== Pseudomonas putida KT2440 isoprenol strain with CRISPRi of PP_0368 and PP_0437 versus control ==

This isoprenol-producing strain of Pseudomonas putida KT2440 carries a CRISPR interference guide array that represses PP_0368, an acyl-CoA dehydrogenase, and PP_0437. Its whole-cell proteome is compared with that of the control strain from the same study.

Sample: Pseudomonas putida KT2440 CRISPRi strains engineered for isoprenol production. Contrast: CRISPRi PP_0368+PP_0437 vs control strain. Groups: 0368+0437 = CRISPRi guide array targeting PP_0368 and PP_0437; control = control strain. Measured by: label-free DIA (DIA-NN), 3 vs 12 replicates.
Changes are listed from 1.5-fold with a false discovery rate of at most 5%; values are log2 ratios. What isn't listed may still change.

Of 1892 proteins tested, 45 were higher and 93 lower in “0368+0437” than in “control”.

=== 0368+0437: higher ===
- pvdM Dipeptidase: +3.2
- bioF 8-amino-7-oxononanoate synthase: +2.8
- PP_0619 Branched-chain amino acid ABC transporter, periplasmic amino acid-binding protein: +2.8
- PP_2686 Transglutaminase-like superfamily domain protein: +2.2
- PP_2144 Transcriptional regulator, TetR family: +2.1
- fumC-I Fumarate hydratase class II: +2.0
- fpvA Outer membrane ferripyoverdine receptor FpvA, TonB-dependent: +2.0
- PP_3924 SCP2 domain-containing protein: +1.9
- PP_4592 Metal dependent hydrolase: +1.8
- cti Esterified fatty acid cis/trans isomerase: +1.8
- PP_2792 DUF6285 domain-containing protein: +1.6
- fadB Fatty acid oxidation complex subunit alpha: +1.5
- PP_3923 Phosphoglycerate mutase: +1.5
- PP_2232 XRE family transcriptional regulator: +1.5
- PP_4689 Heme/hemin ABC transporter, periplasmic heme/hemin-binding protein: +1.5
- PP_2794 Oxidoreductase, short chain dehydrogenase/reductase family: +1.5
- fadA 3-ketoacyl-CoA thiolase: +1.4
- PP_0544 Arginine/agmatine antiporter: +1.4
- PP_2793 Acyl-CoA dehydrogenase family protein: +1.4
- PP_4470 Transcriptional regulator (Arc domain-containing): +1.4
- copA-II Copper resistance protein A: +1.4
- PP_2791 Aminoglycoside phosphotransferase: +1.3
- PP_0913 Imelysin-like domain-containing protein: +1.3
- betB Betaine aldehyde dehydrogenase: +1.3
- PP_1721 Phosphoserine phosphatase: +1.3
- PP_0333 Putative ATP-dependent zinc protease domain-containing protein: +1.3
- PP_5392 Beta-propeller fold lactonase family protein: +1.2
- ppc Phosphoenolpyruvate carboxylase: +1.2
- PP_4203 Electron transfer flavoprotein-ubiquinone oxidoreductase: +1.1
- PP_4975 Long-chain acyl-CoA thioester hydrolase family protein: +1.1
- PP_4554 Activator of Hsp90 ATPase homologue 1-like C-terminal domain-containing protein: +1.1
- mqo2 Probable malate:quinone oxidoreductase 2: +1.0
- pcaD 3-oxoadipate enol-lactonase 2: +1.0
- betA Oxygen-dependent choline dehydrogenase: +1.0
- PP_4817 MaoC domain protein: +0.9
- panC Pantothenate synthetase: +0.9
- oprE Outer-membrane porin E: +0.8
- sthA Soluble pyridine nucleotide transhydrogenase: +0.8
- PP_4867 Branched-chain amino acid ABC transporter, periplasmic amino acid-binding protein (BraC-like): +0.8
- bioD ATP-dependent dethiobiotin synthetase BioD: +0.8
- alkT Rubredoxin-NAD(+) reductase: +0.8
- artJ L-arginine ABC transporter-periplasmic binding subunit: +0.7
- PP_0183 Glutathione S-transferase: +0.7
- PP_1230 DUF945 domain-containing protein: +0.6
- PP_4178 Dienelactone hydrolase family protein: +0.6

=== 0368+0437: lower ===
- aldB-II Aldehyde dehydrogenase: -7.1
- PP_0368 Acyl-CoA dehydrogenase: -4.3
- pqqE PqqA peptide cyclase: -3.8
- PP_0375 Prolyl oligopeptidase family protein: -3.7
- PP_5488 Uncharacterized protein: -3.7
- PP_5458 Secreted protein: -3.5
- emrA Multidrug efflux transport system-membrane fusion protein: -3.3
- PP_4856 Bacterioferritin: -2.4
- fadBA 3-hydroxyacyl-CoA dehydrogenase type-2: -2.4
- ccoN-II cytochrome-c oxidase: -2.3
- PP_2052 Bifunctional enzyme: sugar-phosphatase/mannitol-1-phosphate 5-dehydrogenase: -2.2
- hmgB fumarylacetoacetase: -2.1
- PP_1631 AMP nucleosidase: -1.9
- deaD ATP-dependent RNA helicase DeaD: -1.9
- PP_5700 Ribosomal subunit interface protein: -1.8
- pqqC Pyrroloquinoline-quinone synthase: -1.8
- PP_2663 GfdT protein: -1.7
- capB Cold shock protein CapB: -1.7
- PP_2215 Acetyl-CoA acetyltransferase: -1.7
- hmgC Maleylacetoacetate isomerase: -1.7
- PP_0763 Medium-chain-fatty-acid CoA ligase: -1.7
- lpxB Lipid-A-disaccharide synthase: -1.6
- kguE Epimerase: -1.6
- hpd 4-hydroxyphenylpyruvate dioxygenase: -1.5
- kguK 2-ketogluconokinase: -1.5
- hbd 3-hydroxybutyryl-CoA dehydrogenase: -1.5
- selA L-seryl-tRNA(Sec) selenium transferase: -1.5
- mmsB 3-hydroxyisobutyrate dehydrogenase: -1.4
- PP_4018 Acetyltransferase, GNAT family: -1.4
- rbsB Ribose ABC transporter, periplasmic ribose-binding subunit: -1.4
- PP_4515 Transcriptional regulator, MarR family: -1.4
- bkdAB Branched-chain alpha-keto acid dehydrogenase complex, beta subunit: -1.4
- PP_2182 ProQ/FinO domain-containing protein: -1.3
- pqqB Coenzyme PQQ synthesis protein B: -1.3
- ygaU Regulator of murein cross-linking: -1.2
- lipA Lipoyl synthase: -1.2
- fdhE Protein FdhE homolog: -1.2
- PP_2059 UPF0337 protein PP_2059: -1.2
- ptxS HTH-type transcriptional regulator PtxS: -1.1
- PP_0085 DUF883 domain-containing protein: -1.1
- kgtP Alpha-ketoglutarate permease: -1.1
- ptxD Phosphonate dehydrogenase: -1.1
- PP_0017 Transcriptional regulator: -1.1
- mmsA-II methylmalonate-semialdehyde dehydrogenase (CoA acylating): -1.1
- gtsB Mannose/glucose ABC transporter, permease protein: -1.1
- PP_4911 ABC-type transport auxiliary lipoprotein component domain-containing protein: -1.0
- PP_2233 Hydrolase, isochorismatase family: -1.0
- PP_0500 dTDP-4-dehydrorhamnose reductase: -1.0
- sucC Succinate--CoA ligase [ADP-forming] subunit beta: -1.0
- PP_1795 Uncharacterized protein: -1.0
- mmsA-I methylmalonate-semialdehyde dehydrogenase (CoA acylating): -1.0
- PP_2220 C4-type zinc finger protein, DksA/TraR family: -1.0
- PP_2128 CheV-like chemotaxis protein: -0.9
- fruK Phosphofructokinase: -0.9
- rpoS RNA polymerase sigma factor RpoS: -0.9
- aceA Isocitrate lyase: -0.9
- ruvB Holliday junction branch migration complex subunit RuvB: -0.9
- sucD Succinate--CoA ligase: -0.8
- gcvP1 Glycine dehydrogenase (decarboxylating) 1: -0.8
- dadA2 D-amino acid dehydrogenase 2: -0.8
- gnuK Gluconokinase: -0.8
- prpF Aconitate isomerase: -0.8
- gapA Glyceraldehyde-3-phosphate dehydrogenase: -0.8
- oprB-I Carbohydrate-selective porin: -0.8
- ureG Urease accessory protein UreG: -0.8
- PP_1134 FAD-dependent protein C-terminal domain-containing protein: -0.8
- rhlE ATP-dependent RNA helicase RhlE: -0.7
- PP_5426 Uncharacterized protein: -0.7
- prpC Citrate synthase: -0.7
- fnrA DNA-binding transcriptional dual regulator: -0.7
- lon-II Lon protease: -0.7
- ansB Glutaminase-asparaginase: -0.7
- rluB Pseudouridine synthase: -0.7
- ghrB 2-ketoaldonate reductase / hydroxypyruvate/glyoxylate reductase: -0.7
- PP_2189 DUF883 domain-containing protein: -0.7
- aldB-I Aldehyde dehydrogenase: -0.7
- PP_0765 Adhesin: -0.7
- ftsE Cell division ATP-binding protein FtsE: -0.7
- nrdB Ribonucleoside-diphosphate reductase subunit beta: -0.6
- PP_1352 Nucleotide-binding protein PP_1352: -0.6
- clpA ATP-dependent serine protease: -0.6
- acnA-II aconitate hydratase: -0.6
- rbfA Ribosome-binding factor A: -0.6

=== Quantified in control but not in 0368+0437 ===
- pedE Quinoprotein alcohol dehydrogenase PedE: 12/12 replicates
- PP_1399 Heme utilization protein: 12/12 replicates
- PP_2662 Porin domain-containing protein: 11/12 replicates
- PP_2668 ABC efflux transporter, ATP-binding protein: 12/12 replicates
- agmR Glycerol metabolism activator: 11/12 replicates
- PP_1794 DUF4214 domain-containing protein: 11/12 replicates
- PP_2666 Rhodanese domain-containing protein: 12/12 replicates
- czcR-I Two component heavy metal response regulator: 10/12 replicates
- PP_2678 Hydrolase: 10/12 replicates
- hmgA Homogentisate 1,2-dioxygenase: 11/12 replicates

The acyl-CoA dehydrogenase PP_0368 falls about twentyfold, as expected for a guide target. The aldehyde dehydrogenase AldB-II, PQQ cofactor synthesis enzymes and the periplasmic alcohol dehydrogenase PedE with its regulator AgmR are reduced or not detected, while the fatty acid β-oxidation enzymes FadA and FadB rise.